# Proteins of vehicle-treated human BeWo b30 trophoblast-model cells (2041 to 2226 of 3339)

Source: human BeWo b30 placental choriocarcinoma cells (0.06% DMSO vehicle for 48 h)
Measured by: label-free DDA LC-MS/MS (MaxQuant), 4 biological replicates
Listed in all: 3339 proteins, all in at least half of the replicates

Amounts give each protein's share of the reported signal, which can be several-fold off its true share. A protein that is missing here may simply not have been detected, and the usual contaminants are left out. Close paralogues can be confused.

| rank | gene | accession | description | abundance (ppm) | seen in |
| --- | --- | --- | --- | --- | --- |
| 2041 | S100A16 | Q96FQ6 | Protein S100-A16 | 21 | 4/4 |
| 2042 | CSTF2T | Q9H0L4 | Cleavage stimulation factor subunit 2 tau variant | 21 | 4/4 |
| 2043 | MAP2K1 | Q02750 | Dual specificity mitogen-activated protein kinase kinase 1 | 21 | 4/4 |
| 2044 | GEMIN2 | O14893 | Gem-associated protein 2 | 21 | 4/4 |
| 2045 | ZWINT | O95229 | Outer kinetochore KNL1 complex subunit ZWINT | 21 | 4/4 |
| 2046 | TPBG | Q13641 | Trophoblast glycoprotein | 21 | 4/4 |
| 2047 | FAM83B | Q5T0W9 | Protein FAM83B | 21 | 4/4 |
| 2048 | BIRC5 | O15392 | Baculoviral IAP repeat-containing protein 5 | 21 | 4/4 |
| 2049 | COX17 | Q14061 | Cytochrome c oxidase copper chaperone | 21 | 4/4 |
| 2050 | NELFCD | Q8IXH7 | Negative elongation factor C/D | 21 | 3/4 |
| 2051 | MPHOSPH8 | Q99549 | M-phase phosphoprotein 8 | 21 | 4/4 |
| 2052 | RPL14 | P50914 | Large ribosomal subunit protein eL14 | 21 | 4/4 |
| 2053 | TSEN34 | Q9BSV6 | tRNA-splicing endonuclease subunit Sen34 | 21 | 4/4 |
| 2054 | DBT | P11182 | Lipoamide acyltransferase component of branched-chain alpha-keto acid dehydrogenase complex, mitochondrial | 21 | 4/4 |
| 2055 | FCHO2 | Q0JRZ9 | F-BAR domain only protein 2 | 21 | 4/4 |
| 2056 | VMA22 | Q96NT0 | Vacuolar ATPase assembly protein VMA22 | 21 | 3/4 |
| 2057 | CCNB1 | P14635 | G2/mitotic-specific cyclin-B1 | 20 | 4/4 |
| 2058 | POLR2M | Q6EEV4 | DNA-directed RNA polymerase II subunit GRINL1A, isoforms 4/5 | 20 | 4/4 |
| 2059 | NCBP2 | P52298 | Nuclear cap-binding protein subunit 2 | 20 | 4/4 |
| 2060 | PKIB | Q9C010 | cAMP-dependent protein kinase inhibitor beta | 20 | 4/4 |
| 2061 | ASPSCR1 | Q9BZE9 | Tether containing UBX domain for GLUT4 | 20 | 4/4 |
| 2062 | EIPR1 | Q53HC9 | EARP and GARP complex-interacting protein 1 | 20 | 4/4 |
| 2063 | DDX19A | Q9NUU7 | ATP-dependent RNA helicase DDX19A | 20 | 4/4 |
| 2064 | SMN1 | Q16637 | Survival motor neuron protein | 20 | 4/4 |
| 2065 | YTHDF1 | Q9BYJ9 | YTH domain-containing family protein 1 | 20 | 4/4 |
| 2066 | VARS1 | P26640 | Valine--tRNA ligase | 20 | 4/4 |
| 2067 | CYCS | Y-FGCZCont00165 |  | 20 | 4/4 |
| 2068 | FKBP15 | Q5T1M5 | FK506-binding protein 15 | 20 | 4/4 |
| 2069 | RAP1GDS1 | P52306 | Rap1 GTPase-GDP dissociation stimulator 1 | 20 | 4/4 |
| 2070 | CYB5R3 | P00387 | NADH-cytochrome b5 reductase 3 | 20 | 4/4 |
| 2071 | PWP2 | Q15269 | Periodic tryptophan protein 2 homolog | 20 | 3/4 |
| 2072 | POMP | Q9Y244 | Proteasome maturation protein | 20 | 4/4 |
| 2073 | SCG2 | P13521 | Secretogranin-2 | 20 | 3/4 |
| 2074 | ZBTB8OS | Q8IWT0 | Protein archease | 20 | 4/4 |
| 2075 | VPS25 | Q9BRG1 | Vacuolar protein-sorting-associated protein 25 | 20 | 4/4 |
| 2076 | CRTC3 | Q6UUV7 | CREB-regulated transcription coactivator 3 | 20 | 4/4 |
| 2077 | USF1 | P22415 | Upstream stimulatory factor 1 | 20 | 4/4 |
| 2078 | FXR1 | P51114 | RNA-binding protein FXR1 | 20 | 4/4 |
| 2079 | EGFR | P00533 | Epidermal growth factor receptor | 20 | 4/4 |
| 2080 | RABGAP1 | Q9Y3P9 | Rab GTPase-activating protein 1 | 20 | 4/4 |
| 2081 | CSTF1 | Q05048 | Cleavage stimulation factor subunit 1 | 20 | 4/4 |
| 2082 | CRLF3 | Q8IUI8 | Cytokine receptor-like factor 3 | 20 | 4/4 |
| 2083 | CCDC51 | Q96ER9 | Mitochondrial potassium channel | 20 | 4/4 |
| 2084 | ISOC1 | Q96CN7 | Isochorismatase domain-containing protein 1 | 20 | 4/4 |
| 2085 | TAPBP | O15533 | Tapasin | 20 | 4/4 |
| 2086 | ACTR1A | P61163 | Alpha-centractin | 20 | 4/4 |
| 2087 | PLEKHO2 | Q8TD55 | Pleckstrin homology domain-containing family O member 2 | 20 | 4/4 |
| 2088 | GNAS | P63092 | Guanine nucleotide-binding protein G(s) subunit alpha isoforms short | 20 | 4/4 |
| 2089 | UBE2V2 | Q15819 | Ubiquitin-conjugating enzyme E2 variant 2 | 20 | 4/4 |
| 2090 | HK2 | P52789 | Hexokinase-2 | 20 | 4/4 |
| 2091 | RRP1B | Q14684 | Ribosomal RNA processing protein 1 homolog B | 20 | 4/4 |
| 2092 | BZW2 | Q9Y6E2 | eIF5-mimic protein 1 | 20 | 4/4 |
| 2093 | PDIA5 | Q14554 | Protein disulfide-isomerase A5 | 20 | 4/4 |
| 2094 | ATP5IF1 | Q9UII2 | ATPase inhibitor, mitochondrial | 20 | 3/4 |
| 2095 | DNPEP | Q9ULA0 | Aspartyl aminopeptidase | 20 | 4/4 |
| 2096 | GABARAPL2 | P60520 | Gamma-aminobutyric acid receptor-associated protein-like 2 | 20 | 4/4 |
| 2097 | PPP1R18 | Q6NYC8 | Phostensin | 19 | 4/4 |
| 2098 | PTGR2 | Q8N8N7 | Prostaglandin reductase 2 | 19 | 4/4 |
| 2099 | TAX1BP3 | O14907 | Tax1-binding protein 3 | 19 | 4/4 |
| 2100 | DNAH2 | Q9P225 | Dynein axonemal heavy chain 2 | 19 | 4/4 |
| 2101 | MPP7 | Q5T2T1 | MAGUK p55 subfamily member 7 | 19 | 4/4 |
| 2102 | POLR2A | P24928 | DNA-directed RNA polymerase II subunit RPB1 | 19 | 4/4 |
| 2103 | WBP4 | O75554 | WW domain-binding protein 4 | 19 | 3/4 |
| 2104 | CTTNBP2NL | Q9P2B4 | CTTNBP2 N-terminal-like protein | 19 | 4/4 |
| 2105 | SAAL1 | Q96ER3 | Protein SAAL1 | 19 | 4/4 |
| 2106 | RPRD1A | Q96P16 | Regulation of nuclear pre-mRNA domain-containing protein 1A | 19 | 4/4 |
| 2107 | SVIL | O95425 | Supervillin | 19 | 4/4 |
| 2108 | COMMD2 | Q86X83 | COMM domain-containing protein 2 | 19 | 4/4 |
| 2109 | FLYWCH2 | Q96CP2 | FLYWCH family member 2 | 19 | 4/4 |
| 2110 | RMDN3 | Q96TC7 | Regulator of microtubule dynamics protein 3 | 19 | 4/4 |
| 2111 | PSMD6 | Q15008 | 26S proteasome non-ATPase regulatory subunit 6 | 19 | 4/4 |
| 2112 | AP1B1 | Q10567 | AP-1 complex subunit beta-1 | 19 | 4/4 |
| 2113 | ARPC2 | O15144 | Actin-related protein 2/3 complex subunit 2 | 19 | 4/4 |
| 2114 | SMARCA2 | P51531 | SWI/SNF-related matrix-associated actin-dependent regulator of chromatin subfamily A member 2 | 19 | 4/4 |
| 2115 | THOC7 | Q6I9Y2 | THO complex subunit 7 | 19 | 4/4 |
| 2116 | ATP6V1B2 | P21281 | V-type proton ATPase subunit B, brain isoform | 19 | 4/4 |
| 2117 | C1orf122 | Q6ZSJ8 | Uncharacterized protein C1orf122 | 19 | 4/4 |
| 2118 | UFD1 | Q92890 | Ubiquitin recognition factor in ER-associated degradation protein 1 | 19 | 4/4 |
| 2119 | PALS1 | Q8N3R9 | Protein PALS1 | 19 | 4/4 |
| 2120 | TIPIN | Q9BVW5 | TIMELESS-interacting protein | 19 | 4/4 |
| 2121 | EIF3D | O15371 | Eukaryotic translation initiation factor 3 subunit D | 19 | 4/4 |
| 2122 | REXO4 | Q9GZR2 | RNA exonuclease 4 | 19 | 4/4 |
| 2123 | SOWAHC | Q53LP3 | Ankyrin repeat domain-containing protein SOWAHC | 19 | 4/4 |
| 2124 | TIMM8B | Q9Y5J9 | Mitochondrial import inner membrane translocase subunit Tim8 B | 19 | 4/4 |
| 2125 | NDUFA12 | Q9UI09 | NADH dehydrogenase [ubiquinone] 1 alpha subcomplex subunit 12 | 19 | 4/4 |
| 2126 | GIT2 | Q14161 | ARF GTPase-activating protein GIT2 | 19 | 4/4 |
| 2127 | SUPT6H | Q7KZ85 | Transcription elongation factor SPT6 | 19 | 4/4 |
| 2128 | HPF1 | Q9NWY4 | Histone PARylation factor 1 | 19 | 4/4 |
| 2129 | PHACTR4 | Q8IZ21 | Phosphatase and actin regulator 4 | 19 | 4/4 |
| 2130 | LARS1 | Q9P2J5 | Leucine--tRNA ligase, cytoplasmic | 19 | 4/4 |
| 2131 | FOXO4 | P98177 | Forkhead box protein O4 | 19 | 4/4 |
| 2132 | UBXN4 | Q92575 | UBX domain-containing protein 4 | 19 | 3/4 |
| 2133 | MAVS | Q7Z434 | Mitochondrial antiviral-signaling protein | 19 | 4/4 |
| 2134 | TCF20 | Q9UGU0 | Transcription factor 20 | 19 | 4/4 |
| 2135 | GABPA | Q06546 | GA-binding protein alpha chain | 19 | 4/4 |
| 2136 | PPP1CB | P62140 | Serine/threonine-protein phosphatase PP1-beta catalytic subunit | 19 | 4/4 |
| 2137 | GATA3 | P23771 | Trans-acting T-cell-specific transcription factor GATA-3 | 19 | 4/4 |
| 2138 | CUX1 | P39880 | Homeobox protein cut-like 1 | 19 | 4/4 |
| 2139 | ZFPL1 | O95159 | Zinc finger protein-like 1 | 19 | 4/4 |
| 2140 | SLIT1 | O75093 | Slit homolog 1 protein | 18 | 4/4 |
| 2141 | BUD31 | P41223 | Protein BUD31 homolog | 18 | 4/4 |
| 2142 | COL4A2 | P08572 | Collagen alpha-2(IV) chain | 18 | 4/4 |
| 2143 | MRFAP1 | Q9Y605 | MORF4 family-associated protein 1 | 18 | 3/4 |
| 2144 | DAP3 | P51398 | Small ribosomal subunit protein mS29 | 18 | 3/4 |
| 2145 | ARFIP2 | P53365 | Arfaptin-2 | 18 | 4/4 |
| 2146 | CBL | P22681 | E3 ubiquitin-protein ligase CBL | 18 | 4/4 |
| 2147 | CFAP43 | Q8NDM7 | Cilia- and flagella-associated protein 43 | 18 | 4/4 |
| 2148 | BOLA1 | Q9Y3E2 | BolA-like protein 1 | 18 | 4/4 |
| 2149 | CNOT2 | Q9NZN8 | CCR4-NOT transcription complex subunit 2 | 18 | 4/4 |
| 2150 | DDX18 | Q9NVP1 | ATP-dependent RNA helicase DDX18 | 18 | 4/4 |
| 2151 | NOL8 | Q76FK4 | Nucleolar protein 8 | 18 | 4/4 |
| 2152 | AP3S1 | Q92572 | AP-3 complex subunit sigma-1 | 18 | 4/4 |
| 2153 | COPG1 | Q9Y678 | Coatomer subunit gamma-1 | 18 | 4/4 |
| 2154 | NKTR | P30414 | NK-tumor recognition protein | 18 | 4/4 |
| 2155 | TSSC4 | Q9Y5U2 | U5 small nuclear ribonucleoprotein TSSC4 | 18 | 4/4 |
| 2156 | METTL3 | Q86U44 | N(6)-adenosine-methyltransferase catalytic subunit METTL3 | 18 | 4/4 |
| 2157 | MZT2A | Q6P582 | Mitotic-spindle organizing protein 2A | 18 | 4/4 |
| 2158 | COPS3 | Q9UNS2 | COP9 signalosome complex subunit 3 | 18 | 4/4 |
| 2159 | MEA1 | Q16626 | Male-enhanced antigen 1 | 18 | 4/4 |
| 2160 | CDCA2 | Q69YH5 | Cell division cycle-associated protein 2 | 18 | 4/4 |
| 2161 | MPRIP | Q6WCQ1 | Myosin phosphatase Rho-interacting protein | 18 | 4/4 |
| 2162 | ADIRF | Q15847 | Adipogenesis regulatory factor | 18 | 4/4 |
| 2163 | EIF4EBP1 | Q13541 | Eukaryotic translation initiation factor 4E-binding protein 1 | 18 | 4/4 |
| 2164 | ZNF385A | Q96PM9 | Zinc finger protein 385A | 18 | 4/4 |
| 2165 | TFCP2 | Q12800 | Alpha-globin transcription factor CP2 | 18 | 4/4 |
| 2166 | ACYP1 | P07311 | Acylphosphatase-1 | 18 | 4/4 |
| 2167 | PPIL3 | Q9H2H8 | Peptidyl-prolyl cis-trans isomerase-like 3 | 18 | 4/4 |
| 2168 | ATG5 | Q9H1Y0 | Autophagy protein 5 | 18 | 4/4 |
| 2169 | NFYC | Q13952 | Nuclear transcription factor Y subunit gamma | 18 | 4/4 |
| 2170 | MGMT | P16455 | Methylated-DNA--protein-cysteine methyltransferase | 18 | 4/4 |
| 2171 | WDR55 | Q9H6Y2 | WD repeat-containing protein 55 | 18 | 4/4 |
| 2172 | SGF29 | Q96ES7 | SAGA-associated factor 29 | 18 | 3/4 |
| 2173 | APLP2 | Q06481 | Amyloid beta precursor like protein 2 | 18 | 4/4 |
| 2174 | SSU72 | Q9NP77 | RNA polymerase II subunit A C-terminal domain phosphatase SSU72 | 18 | 4/4 |
| 2175 | PITRM1 | Q5JRX3 | Presequence protease, mitochondrial | 18 | 4/4 |
| 2176 | MYO1E | Q12965 | Unconventional myosin-Ie | 18 | 4/4 |
| 2177 | RPL22L1 | Q6P5R6 | Ribosomal protein eL22-like | 18 | 4/4 |
| 2178 | CHTOP | Q9Y3Y2 | Chromatin target of PRMT1 protein | 18 | 4/4 |
| 2179 | EIF2B3 | Q9NR50 | Translation initiation factor eIF2B subunit gamma | 18 | 4/4 |
| 2180 | CRYBG2 | Q8N1P7 | Beta/gamma crystallin domain-containing protein 2 | 18 | 4/4 |
| 2181 | NEK9 | Q8TD19 | Serine/threonine-protein kinase Nek9 | 18 | 4/4 |
| 2182 | TUBB3 | Q13509 | Tubulin beta-3 chain | 18 | 3/4 |
| 2183 | FAHD1 | Q6P587 | Oxaloacetate tautomerase FAHD1, mitochondrial | 18 | 4/4 |
| 2184 | CCDC18 | Q5T9S5 | Coiled-coil domain-containing protein 18 | 18 | 3/4 |
| 2185 | LENG1 | Q96BZ8 | Leukocyte receptor cluster member 1 | 18 | 4/4 |
| 2186 | STX16 | O14662 | Syntaxin-16 | 18 | 4/4 |
| 2187 | LARP7 | Q4G0J3 | La-related protein 7 | 18 | 4/4 |
| 2188 | NECAP1 | Q8NC96 | Adaptin ear-binding coat-associated protein 1 | 18 | 4/4 |
| 2189 | SLC29A1 | Q99808 | Equilibrative nucleoside transporter 1 | 18 | 4/4 |
| 2190 | CPNE1 | Q99829 | Copine-1 | 18 | 4/4 |
| 2191 | BLOC1S1 | P78537 | Biogenesis of lysosome-related organelles complex 1 subunit 1 | 18 | 4/4 |
| 2192 | P3H2 | Q8IVL5 | Prolyl 3-hydroxylase 2 | 17 | 4/4 |
| 2193 | ANAPC16 | Q96DE5 | Anaphase-promoting complex subunit 16 | 17 | 4/4 |
| 2194 | UGGT1 | Q9NYU2 | UDP-glucose:glycoprotein glucosyltransferase 1 | 17 | 4/4 |
| 2195 | RAB6A | P20340 | Ras-related protein Rab-6A | 17 | 4/4 |
| 2196 | UPF3B | Q9BZI7 | Regulator of nonsense transcripts 3B | 17 | 4/4 |
| 2197 | SLC4A2 | P04920 | Anion exchange protein 2 | 17 | 4/4 |
| 2198 | COLGALT1 | Q8NBJ5 | Procollagen galactosyltransferase 1 | 17 | 4/4 |
| 2199 | NBEA | Q8NFP9 | Neurobeachin | 17 | 4/4 |
| 2200 | SRCAP | Q6ZRS2 | Helicase SRCAP | 17 | 4/4 |
| 2201 | GOLGA7 | Q7Z5G4 | Golgin subfamily A member 7 | 17 | 4/4 |
| 2202 | PTPA | Q15257 | Serine/threonine-protein phosphatase 2A activator | 17 | 4/4 |
| 2203 | DYNC1H1 | Q14204 | Cytoplasmic dynein 1 heavy chain 1 | 17 | 4/4 |
| 2204 | CDK12 | Q9NYV4 | Cyclin-dependent kinase 12 | 17 | 4/4 |
| 2205 | NOP10 | Q9NPE3 | H/ACA ribonucleoprotein complex subunit 3 | 17 | 4/4 |
| 2206 | FOXK1 | P85037 | Forkhead box protein K1 | 17 | 4/4 |
| 2207 | MAP1B | P46821 | Microtubule-associated protein 1B | 17 | 4/4 |
| 2208 | TSFM | P43897 | Elongation factor Ts, mitochondrial | 17 | 4/4 |
| 2209 | HIKESHI | Q53FT3 | Protein Hikeshi | 17 | 4/4 |
| 2210 | WAC | Q9BTA9 | WW domain-containing adapter protein with coiled-coil | 17 | 4/4 |
| 2211 | NUP93 | Q8N1F7 | Nuclear pore complex protein Nup93 | 17 | 4/4 |
| 2212 | RAVER1 | Q8IY67 | Ribonucleoprotein PTB-binding 1 | 17 | 4/4 |
| 2213 | CXADR | P78310 | Coxsackievirus and adenovirus receptor | 17 | 4/4 |
| 2214 | TUBB1 | Y-FGCZCont00473 | ENSEMBL:ENSBTAP00000025008 (Bos taurus) hypothetical protein | 17 | 4/4 |
| 2215 | MOSPD2 | Q8NHP6 | Motile sperm domain-containing protein 2 | 17 | 2/4 |
| 2216 | GMNN | O75496 | Geminin | 17 | 4/4 |
| 2217 | FOXJ3 | Q9UPW0 | Forkhead box protein J3 | 17 | 4/4 |
| 2218 | ADAM15 | Q13444 | Disintegrin and metalloproteinase domain-containing protein 15 | 17 | 4/4 |
| 2219 | ISM2 | Q6H9L7 | Isthmin-2 | 17 | 4/4 |
| 2220 | EIF2A | Q9BY44 | Eukaryotic translation initiation factor 2A | 17 | 4/4 |
| 2221 | AKAP13 | Q12802 | A-kinase anchor protein 13 | 17 | 4/4 |
| 2222 | AVEN | Q9NQS1 | Cell death regulator Aven | 17 | 4/4 |
| 2223 | ATP1B1 | P05026 | Sodium/potassium-transporting ATPase subunit beta-1 | 17 | 4/4 |
| 2224 | MVP | Q14764 | Major vault protein | 17 | 4/4 |
| 2225 | NCAPD2 | Q15021 | Condensin complex subunit 1 | 17 | 4/4 |
| 2226 | HCCS | P53701 | Holocytochrome c-type synthase | 17 | 4/4 |